**PHETA2 – Sesquipedalian-2 in Homo sapiens [Q6ICB4]**

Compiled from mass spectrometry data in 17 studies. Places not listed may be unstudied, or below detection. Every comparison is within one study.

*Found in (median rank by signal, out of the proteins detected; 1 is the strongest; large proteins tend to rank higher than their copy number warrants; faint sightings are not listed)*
* endothelial colony forming cells | #4500 of 8300 (1 study)
* dermal fibroblasts | #4200 of 7100 (2 studies, 3600 to 4900)
* skin fibroblasts | #4500 of 7300 (2 studies, 3400 to 5500)
* hepatic stellate cells | #4300 of 6400 (1 study)
* IMR-90 cells | #5900 of 8500 (1 study)
* Merkel cell carcinoma xenograft tumor (Homo sapiens with Mus musculus) | #6700 of 11000 (1 study)

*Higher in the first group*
* osteogenic induction for 14 days vs growth medium (day 0), mock control cells, in human ASC/TERT1 adipose-derived mesenchymal stem cells carrying an empty vector: 1.8-fold (n=3)
* osteogenic induction for 14 days vs growth medium (day 0), control shRNA cells, in human ASC/TERT1 adipose-derived mesenchymal stem cells carrying a control shRNA vector: 2.1-fold (n=3)
* MG132 (from 2 h after infection) vs no MG132, in vaccinia virus infection at 12 h, in human HFFF-TERT fibroblasts: 1.4-fold (n=3)
* day 7 of neuronal differentiation vs undifferentiated iPSCs, in human KOLF2.1J iPSCs differentiated into neurons in culture: 3.3-fold (n=5)
* day 14 of neuronal differentiation vs undifferentiated iPSCs, in human KOLF2.1J iPSCs differentiated into neurons in culture: 2.8-fold (n=5)
* day 21 of neuronal differentiation vs undifferentiated iPSCs, in human KOLF2.1J iPSCs differentiated into neurons in culture: 3.6-fold (n=5)

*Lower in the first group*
* 3 µM Compound X (18 h) vs DMSO vehicle, in primary human intrahepatic cholangiocytes grown in culture: 1.8-fold (n=3)
* embryoid bodies vs iPSCs, in embryoid bodies differentiated from human hi12 iPSCs vs human hi12 induced pluripotent stem cells: 1.8-fold (n=3)
* gefitinib-resistant HCC827/GR vs parental HCC827, in human HCC827 lung adenocarcinoma cells: 2.3-fold (n=3)
* replicative senescent vs proliferative, in NP-40-insoluble fraction of human IMR90 lung fibroblasts: 1.8-fold (n=4)
* replicative senescent vs proliferative, both ATP-supplemented, in NP-40-insoluble fraction of human IMR90 lung fibroblasts: 2-fold (n=4)
* replicative senescent vs proliferative, both ATP-supplemented, in NP-40-soluble fraction of human IMR90 lung fibroblasts: 2-fold (n=4)
* replicative senescent vs proliferative, in total lysate of human IMR90 lung fibroblasts: quantified only in Proliferative (n=4)
* DMAG-17 (3 days) vs untreated, in proliferative early-passage human IMR90 lung fibroblasts: 1.5-fold (n=3)
* replicative senescence vs proliferative cells, in human IMR90 lung fibroblasts: 2.1-fold (n=4)
* replicative senescence vs proliferative, in human IMR90 lung fibroblasts: 2.3-fold (n=4)
* replicative senescence vs proliferative, both treated with 8 uM Bortezomib for 4 h, in human IMR90 lung fibroblasts: 1.9-fold (n=4)
* iPSC 201B7 vs parental dermal fibroblasts, in human induced pluripotent stem cells 201B7 vs human dermal fibroblasts HDF1388 in culture: 2.2-fold (n=3)
* day 10 of neuronal differentiation vs undifferentiated iPSCs, in human KOLF2.1J iPSCs differentiated into neurons in culture: quantified only in day 0 (n=5)
* 10 µM TBBPS vs DMSO (4 days), in in vitro differentiated human SGBS adipocytes: quantified only in DMSO 4 days (n=4)
* differentiation for 10 days vs undifferentiated, wild type, in human SH-SY5Y neuroblastoma cells: 1.8-fold (n=3)
* 2% DMSO vs N2B27 medium without DMSO, in human naive pluripotent stem cells differentiated in 2D culture toward trophectoderm: 2.2-fold